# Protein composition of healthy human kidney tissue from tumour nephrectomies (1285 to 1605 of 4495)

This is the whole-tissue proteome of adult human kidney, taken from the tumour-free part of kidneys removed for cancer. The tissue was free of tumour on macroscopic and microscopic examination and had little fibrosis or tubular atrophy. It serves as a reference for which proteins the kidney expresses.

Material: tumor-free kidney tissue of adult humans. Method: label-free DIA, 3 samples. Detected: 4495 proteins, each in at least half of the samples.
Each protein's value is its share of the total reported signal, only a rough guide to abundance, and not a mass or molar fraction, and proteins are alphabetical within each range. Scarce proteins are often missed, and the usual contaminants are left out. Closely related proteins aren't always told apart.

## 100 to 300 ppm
  Acyl-CoA dehydrogenase family member 11 (ACAD11)
  Acyl-coenzyme A thioesterase 9, mitochondrial (ACOT9)
  Lysosomal acid phosphatase (ACP2)
  Malonate--CoA ligase ACSF3, mitochondrial (ACSF3)
  N-acetylglucosamine-6-phosphate deacetylase (AMDHD2)
  Ankyrin repeat and SAM domain-containing protein 4B (ANKS4B)
  Actin-related protein 2/3 complex subunit 1B (ARPC1B)
  V-type proton ATPase subunit B, kidney isoform (ATP6V1B1)
  Bcl-2-like protein 13 (BCL2L13)
  Bone marrow stromal antigen 2 (BST2)
  eIF5-mimic protein 2 (BZW1)
  Calcium/calmodulin-dependent protein kinase type II subunit delta (CAMK2D)
  Peripheral plasma membrane protein CASK (CASK)
  Caveolae-associated protein 2 (CAVIN2)
  Cingulin-like protein 1 (CGNL1)
  Charged multivesicular body protein 3 (CHMP3)
  Cold-inducible RNA-binding protein (CIRBP)
  Creatine kinase U-type, mitochondrial (CKMT1A)
  Bis(monoacylglycero)phosphate synthase CLN5 (CLN5)
  ATP-dependent Clp protease proteolytic subunit, mitochondrial (CLPP)
  COP9 signalosome complex subunit 4 (COPS4)
  2-methoxy-6-polyprenyl-1,4-benzoquinol methylase, mitochondrial (COQ5)
  Cathepsin G (CTSG)
  D-2-hydroxyglutarate dehydrogenase, mitochondrial (D2HGDH)
  Drebrin-like protein (DBNL)
  Dynactin subunit 1 (DCTN1)
  Probable ATP-dependent RNA helicase DDX5 (DDX5)
  ATP-dependent RNA helicase DHX15 (DHX15)
  Disks large homolog 1 (DLG1)
  DnaJ homolog subfamily B member 11 (DNAJB11)
  Dolichol-phosphate mannosyltransferase subunit 1 (DPM1)
  Dual specificity protein phosphatase 23 (DUSP23)
  Endothelial differentiation-related factor 1 (EDF1)
  EH domain-containing protein 3 (EHD3)
  Eukaryotic translation initiation factor 2 subunit 2 (EIF2S2)
  Eukaryotic translation initiation factor 3 subunit G (EIF3G)
  Eukaryotic translation initiation factor 3 subunit I (EIF3I)
  Eukaryotic initiation factor 4A-III (EIF4A3)
  Phenylalanine--tRNA ligase alpha subunit (FARSA)
  Galactose-1-phosphate uridylyltransferase (GALT)
  Gamma-glutamylcyclotransferase (GGCT)
  Glutathione hydrolase 5 proenzyme (GGT5)
  Mannose-1-phosphate guanylyltransferase catalytic subunit beta (GMPPB)
  Eukaryotic peptide chain release factor GTP-binding subunit ERF3A (GSPT1)
  Maleylacetoacetate isomerase (GSTZ1)
  General transcription factor II-I (GTF2I)
  Heterogeneous nuclear ribonucleoprotein D0 (HNRNPD)
  HCLS1-binding protein 3 (HS1BP3)
  Isoleucine--tRNA ligase, cytoplasmic (IARS1)
  Integrin alpha-3 (ITGA3)
  Integrin alpha-V (ITGAV)
  BTB/POZ domain-containing protein KCTD12 (KCTD12)
  Leucine--tRNA ligase, mitochondrial (LARS2)
  Galectin-3 (LGALS3)
  LIM domain only protein 7 (LMO7)
  U6 snRNA-associated Sm-like protein LSm4 (LSM4)
  Mannosyl-oligosaccharide 1,2-alpha-mannosidase IA (MAN1A1)
  Microtubule-associated protein RP/EB family member 1 (MAPRE1)
  LRP chaperone MESD (MESD)
  Small ribosomal subunit protein uS2m (MRPS2)
  Small ribosomal subunit protein mS27 (MRPS27)
  Protein LYRIC (MTDH)
  Mucin-1 (MUC1)
  N-acetylneuraminate-9-phosphate synthase (NANS)
  Sialidase-1 (NEU1)
  Nucleolar protein 56 (NOP56)
  Neuropilin-1 (NRP1)
  Cytosolic purine 5'-nucleotidase (NT5C2)
  Cleavage and polyadenylation specificity factor subunit 5 (NUDT21)
  Nuclear mitotic apparatus protein 1 (NUMA1)
  Succinyl-CoA:3-ketoacid coenzyme A transferase 1, mitochondrial (OXCT1)
  Programmed cell death protein 6 (PDCD6)
  [Pyruvate dehydrogenase [acetyl-transferring]]-phosphatase 1, mitochondrial (PDP1)
  Peroxisomal trans-2-enoyl-CoA reductase (PECR)
  Membrane-associated progesterone receptor component 2 (PGRMC2)
  Mitochondrial-processing peptidase subunit beta (PMPCB)
  Protein phosphatase 1A (PPM1A)
  Protein phosphatase 1 regulatory subunit 7 (PPP1R7)
  Peroxiredoxin-4 (PRDX4)
  Protein arginine N-methyltransferase 5 (PRMT5)
  Pre-mRNA-processing factor 19 (PRPF19)
  26S proteasome regulatory subunit 6A (PSMC3)
  26S proteasome non-ATPase regulatory subunit 6 (PSMD6)
  26S proteasome non-ATPase regulatory subunit 7 (PSMD7)
  Prostaglandin reductase 2 (PTGR2)
  Parathymosin (PTMS)
  Poly(U)-binding-splicing factor PUF60 (PUF60)
  Peroxisomal membrane protein 2 (PXMP2)
  Ras-related protein Rab-18 (RAB18)
  Ran-specific GTPase-activating protein (RANBP1)
  Serine hydrolase RBBP9 (RBBP9)
  RNA-binding protein 14 (RBM14)
  All-trans-retinol 13,14-reductase (RETSAT)
  Replication protein A 32 kDa subunit (RPA2)
  Large ribosomal subunit protein uL16 (RPL10)
  Large ribosomal subunit protein eL36 (RPL36)
  RNA 3'-terminal phosphate cyclase (RTCA)
  Phosphatidylinositol-3-phosphatase SAC1 (SACM1L)
  Deoxynucleoside triphosphate triphosphohydrolase SAMHD1 (SAMHD1)
  Thialysine N-epsilon-acetyltransferase (SAT2)
  Ribosome maturation protein SBDS (SBDS)
  Retinoid-inducible serine carboxypeptidase (SCPEP1)
  Protein SEC13 homolog (SEC13)
  Protein transport protein Sec61 subunit beta (SEC61B)
  Beta-2-syntrophin (SNTB2)
  NHP2-like protein 1 (SNU13)
  Sorting nexin-6 (SNX6)
  Sorbin and SH3 domain-containing protein 1 (SORBS1)
  Sorbin and SH3 domain-containing protein 2 (SORBS2)
  Signal peptidase complex subunit 2 (SPCS2)
  Signal recognition particle subunit SRP68 (SRP68)
  Translocon-associated protein subunit delta (SSR4)
  Synaptopodin (SYNPO)
  Protein THEM6 (THEM6)
  Tight junction protein 1 (TJP1)
  Thiosulfate:glutathione sulfurtransferase (TSTD1)
  Ubiquitin-like modifier-activating enzyme 5 (UBA5)
  SUMO-conjugating enzyme UBC9 (UBE2I)
  Ubiquitin recognition factor in ER-associated degradation protein 1 (UFD1)
  14-3-3 protein theta (YWHAQ)

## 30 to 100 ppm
  Mth938 domain-containing protein (AAMDC)
  ATP-binding cassette sub-family E member 1 (ABCE1)
  sn-1-specific diacylglycerol lipase ABHD11 (ABHD11)
  Acyl-CoA dehydrogenase family member 10 (ACAD10)
  Golgi resident protein GCP60 (ACBD3)
  Long-chain-fatty-acid--CoA ligase 4 (ACSL4)
  Acetyl-coenzyme A synthetase, cytoplasmic (ACSS2)
  ADP-ribosylhydrolase ARH3 (ADPRS)
  Transcription factor Gibbin (AHDC1)
  Activator of 90 kDa heat shock protein ATPase homolog 1 (AHSA1)
  Alpha-2-HS-glycoprotein (AHSG)
  Axin interactor, dorsalization-associated protein (AIDA)
  Delta-1-pyrroline-5-carboxylate synthase (ALDH18A1)
  Rabankyrin-5 (ANKFY1)
  AP-2 complex subunit alpha-1 (AP2A1)
  AP-3 complex subunit mu-1 (AP3M1)
  ADP-ribosylation factor-like protein 3 (ARL3)
  Arylsulfatase B (ARSB)
  Outer mitochondrial transmembrane helix translocase (ATAD1)
  Atlastin-3 (ATL3)
  Sodium/potassium-transporting ATPase subunit beta-3 (ATP1B3)
  ATP synthase F(1) complex subunit delta, mitochondrial (ATP5F1D)
  V-type proton ATPase 116 kDa subunit a 4 (ATP6V0A4)
  V-type proton ATPase subunit d 1 (ATP6V0D1)
  V-type proton ATPase subunit C 1 (ATP6V1C1)
  Bleomycin hydrolase (BLMH)
  BolA-like protein 2 (BOLA2)
  Complement C1r subcomponent (C1R)
  Complement C1s subcomponent (C1S)
  Calcyclin-binding protein (CACYBP)
  Caveolae-associated protein 3 (CAVIN3)
  Chromobox protein homolog 1 (CBX1)
  Cell cycle and apoptosis regulator protein 2 (CCAR2)
  Coiled-coil domain-containing protein 22 (CCDC22)
  Copper chaperone for superoxide dismutase (CCS)
  CD5 antigen-like (CD5L)
  Cadherin-2 (CDH2)
  Cadherin-related family member 2 (CDHR2)
  Charged multivesicular body protein 6 (CHMP6)
  Clathrin interactor 1 (CLINT1)
  Protein canopy homolog 2 (CNPY2)
  Cytochrome c oxidase assembly factor 3 homolog, mitochondrial (COA3)
  Collagen alpha-2(V) chain (COL5A2)
  COMM domain-containing protein 2 (COMMD2)
  Cold shock domain-containing protein E1 (CSDE1)
  Casein kinase II subunit beta (CSNK2B)
  Di-N-acetylchitobiase (CTBS)
  Dynactin subunit 3 (DCTN3)
  Dynactin subunit 4 (DCTN4)
  ATP-dependent RNA helicase DDX3X (DDX3X)
  Protein DEK (DEK)
  Dihydroorotate dehydrogenase (quinone), mitochondrial (DHODH)
  Dynamin-1-like protein (DNM1L)
  Aspartyl aminopeptidase (DNPEP)
  Destrin (DSTN)
  Dynein light chain roadblock-type 1 (DYNLRB1)
  Eukaryotic translation initiation factor 3 subunit D (EIF3D)
  Eukaryotic translation initiation factor 3 subunit J (EIF3J)
  ELAV-like protein 1 (ELAVL1)
  Echinoderm microtubule-associated protein-like 2 (EML2)
  Endoglin (ENG)
  Band 4.1-like protein 2 (EPB41L2)
  Epithelial cell adhesion molecule (EPCAM)
  Extended synaptotagmin-1 (ESYT1)
  Filamin-binding LIM protein 1 (FBLIM1)
  Fibrillin-1 (FBN1)
  FAD synthase (FLAD1)
  Flotillin-2 (FLOT2)
  Ketosamine-3-kinase (FN3KRP)
  Fascin (FSCN1)
  Far upstream element-binding protein 1 (FUBP1)
  N-acetylgalactosamine kinase (GALK2)
  Glutamine--fructose-6-phosphate aminotransferase [isomerizing] 1 (GFPT1)
  PDZ domain-containing protein GIPC2 (GIPC2)
  Glutaredoxin-3 (GLRX3)
  Mannose-1-phosphate guanylyltransferase regulatory subunit alpha (GMPPA)
  Guanine nucleotide-binding protein G(i) subunit alpha-1 (GNAI1)
  Gephyrin (GPHN)
  Growth factor receptor-bound protein 2 (GRB2)
  G-rich sequence factor 1 (GRSF1)
  Histidine--tRNA ligase, cytoplasmic (HARS1)
  Haloacid dehalogenase-like hydrolase domain-containing 5 (HDHD5)
  Adenosine 5'-monophosphoramidase HINT2 (HINT2)
  HLA class II histocompatibility antigen, DR alpha chain (HLA-DRA)
  High mobility group protein B1 (HMGB1)
  Insulin-degrading enzyme (IDE)
  Sickle tail protein homolog (KIAA1217)
  Laminin subunit alpha-4 (LAMA4)
  Ragulator complex protein LAMTOR3 (LAMTOR3)
  Galectin-2 (LGALS2)
  Lipase maturation factor 2 (LMF2)
  Lipopolysaccharide-responsive and beige-like anchor protein (LRBA)
  Latexin (LXN)
  Protein LZIC (LZIC)
  NAD-dependent malic enzyme, mitochondrial (ME2)
  Microfibril-associated glycoprotein 4 (MFAP4)
  Monoglyceride lipase (MGLL)
  Microsomal glutathione S-transferase 1 (MGST1)
  Methylthioribose-1-phosphate isomerase (MRI1)
  Large ribosomal subunit protein bL19m (MRPL19)
  Large ribosomal subunit protein bL21m (MRPL21)
  Large ribosomal subunit protein mL38 (MRPL38)
  NADH-ubiquinone oxidoreductase chain 4 (MT-ND4)
  S-methyl-5'-thioadenosine phosphorylase (MTAP)
  5-formyltetrahydrofolate cyclo-ligase (MTHFS)
  Myotrophin (MTPN)
  Metaxin-1 (MTX1)
  Unconventional myosin-Ib (MYO1B)
  Alpha-N-acetylglucosaminidase (NAGLU)
  NADH dehydrogenase [ubiquinone] 1 alpha subcomplex subunit 3 (NDUFA3)
  Nebulette (NEBL)
  Ubiquitin-like protein NEDD8 (NEDD8)
  Nestin (NES)
  Podocin (NPHS2)
  Nuclear protein localization protein 4 homolog (NPLOC4)
  NAD(P)H dehydrogenase [quinone] 1 (NQO1)
  NSFL1 cofactor p47 (NSFL1C)
  Papilin (PAPLN)
  Phosphatidylcholine transfer protein (PCTP)
  Pyruvate dehydrogenase protein X component, mitochondrial (PDHX)
  Platelet endothelial cell adhesion molecule (PECAM1)
  Peflin (PEF1)
  ATP-dependent 6-phosphofructokinase, muscle type (PFKM)
  ATP-dependent 6-phosphofructokinase, platelet type (PFKP)
  N-acetylmuramoyl-L-alanine amidase (PGLYRP2)
  Peptidyl-prolyl cis-trans isomerase NIMA-interacting 1 (PIN1)
  Phosphatidylinositol 5-phosphate 4-kinase type-2 gamma (PIP4K2C)
  Plasminogen receptor (KT) (PLGRKT)
  Mitochondrial-processing peptidase subunit alpha (PMPCA)
  DNA polymerase delta catalytic subunit (POLD1)
  Protein phosphatase 1 regulatory subunit 12A (PPP1R12A)
  Polyglutamine-binding protein 1 (PQBP1)
  Prolyl endopeptidase (PREP)
  5'-AMP-activated protein kinase catalytic subunit alpha-1 (PRKAA1)
  cAMP-dependent protein kinase type I-alpha regulatory subunit (PRKAR1A)
  Protein arginine N-methyltransferase 1 (PRMT1)
  U4/U6 small nuclear ribonucleoprotein Prp31 (PRPF31)
  Proteasome subunit beta type-9 (PSMB9)
  26S proteasome non-ATPase regulatory subunit 4 (PSMD4)
  Proteasome activator complex subunit 3 (PSME3)
  Proteasome inhibitor PI31 subunit (PSMF1)
  Prostaglandin E synthase 2 (PTGES2)
  Tyrosine-protein phosphatase non-receptor type 1 (PTPN1)
  Ras-related protein Rab-7L1 (RAB29)
  Ras-related protein Rab-35 (RAB35)
  UV excision repair protein RAD23 homolog A (RAD23A)
  RNA-binding protein 39 (RBM39)
  Reticulocalbin-1 (RCN1)
  Rho-related GTP-binding protein RhoG (RHOG)
  Small ribosomal subunit protein eS6 (RPS6)
  Protein S100-A13 (S100A13)
  Serum amyloid A-4 protein (SAA4)
  Lysosome membrane protein 2 (SCARB2)
  Secernin-1 (SCRN1)
  Serine dehydratase-like (SDSL)
  Signal peptidase complex catalytic subunit SEC11A (SEC11A)
  Protein transport protein Sec23A (SEC23A)
  SEC23-interacting protein (SEC23IP)
  Kallistatin (SERPINA4)
  Plasma serine protease inhibitor (SERPINA5)
  Serpin B9 (SERPINB9)
  Splicing factor 3A subunit 3 (SF3A3)
  Splicing factor 3B subunit 6 (SF3B6)
  Secreted frizzled-related protein 1 (SFRP1)
  Superkiller complex protein 2 (SKIC2)
  Superkiller complex protein 8 (SKIC8)
  Solute carrier family 23 member 1 (SLC23A1)
  WD40 repeat-containing protein SMU1 (SMU1)
  U5 small nuclear ribonucleoprotein 200 kDa helicase (SNRNP200)
  Serrate RNA effector molecule homolog (SRRT)
  Dolichyl-diphosphooligosaccharide--protein glycosyltransferase subunit STT3B (STT3B)
  Syntaxin-3 (STX3)
  Symplekin (SYMPK)
  Synaptogyrin-2 (SYNGR2)
  Translational activator of cytochrome c oxidase 1 (TACO1)
  TBC1 domain family member 24 (TBC1D24)
  Tubulin-specific chaperone D (TBCD)
  THUMP domain-containing protein 1 (THUMPD1)
  Mitochondrial import inner membrane translocase subunit TIM44 (TIMM44)
  Tight junction protein 2 (TJP2)
  Transmembrane emp24 domain-containing protein 7 (TMED7)
  Transmembrane protein 11, mitochondrial (TMEM11)
  Transmembrane protein 33 (TMEM33)
  Tropomodulin-3 (TMOD3)
  Trafficking protein particle complex subunit 4 (TRAPPC4)
  Thyroid receptor-interacting protein 6 (TRIP6)
  Elongation factor Ts, mitochondrial (TSFM)
  Thymidine phosphorylase (TYMP)
  Ubiquitin carboxyl-terminal hydrolase isozyme L3 (UCHL3)
  Ubiquitin-fold modifier-conjugating enzyme 1 (UFC1)
  UDP-glucose:glycoprotein glucosyltransferase 1 (UGGT1)
  Beta-ureidopropionase (UPB1)
  Uroporphyrinogen decarboxylase (UROD)
  Harmonin (USH1C)
  Vesicle-associated membrane protein-associated protein B/C (VAPB)
  Vacuolar protein sorting-associated protein VTA1 homolog (VTA1)
  WW domain-binding protein 2 (WBP2)
  Xaa-Pro aminopeptidase 1 (XPNPEP1)
  Exportin-1 (XPO1)
  Y-box-binding protein 3 (YBX3)
  Synaptobrevin homolog YKT6 (YKT6)